== Type III export apparatus protein (pscB), Pseudomonas aeruginosa ==

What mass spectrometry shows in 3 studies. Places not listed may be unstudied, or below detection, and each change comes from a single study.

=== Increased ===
  nutrient-replete growth vs 48 h nitrogen starvation, in Pseudomonas aeruginosa UCBPP-PA14 cells in MOPS minimal medium: quantified only in Nutrient replete (n=4)

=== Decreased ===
  hydrogen peroxide (2 h) vs untreated 2 h control, in Pseudomonas aeruginosa clinical isolate LESB58 grown in cation-adjusted Mueller-Hinton broth: 3× (n=4)
  carbenicillin (4 h) vs untreated 4 h control, in Pseudomonas aeruginosa clinical isolate LESB58 grown in cation-adjusted Mueller-Hinton broth: 2× (n=4)
  oxaborole-resistant mutant 5 vs wild type, in Pseudomonas aeruginosa cultured in LB medium to early stationary phase: quantified only in Wild type (n=4)
  oxaborole-resistant mutant 7 vs wild type, in Pseudomonas aeruginosa cultured in LB medium to early stationary phase: quantified only in Wild type (n=4)
  oxaborole-resistant mutant 10 vs wild type, in Pseudomonas aeruginosa cultured in LB medium to early stationary phase: 4.6× (n=4)
  oxaborole-resistant mutant 11 vs wild type, in Pseudomonas aeruginosa cultured in LB medium to early stationary phase: quantified only in Wild type (n=4)